SCO4257 Hydrolytic protein, Streptomyces coelicolor

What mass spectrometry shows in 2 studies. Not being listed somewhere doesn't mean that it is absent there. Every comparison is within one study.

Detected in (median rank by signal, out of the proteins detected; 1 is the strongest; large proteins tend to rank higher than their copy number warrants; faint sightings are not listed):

- cultured cells: rank 1200 of 2100 (1 study)

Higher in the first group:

- strain 2H1I vs wild type — Streptomyces coelicolor colonies grown on SFM agar — quantified only in 2H1I (n=3)
- strain 9H1A vs wild type — Streptomyces coelicolor colonies grown on SFM agar — quantified only in 9H1A (n=3)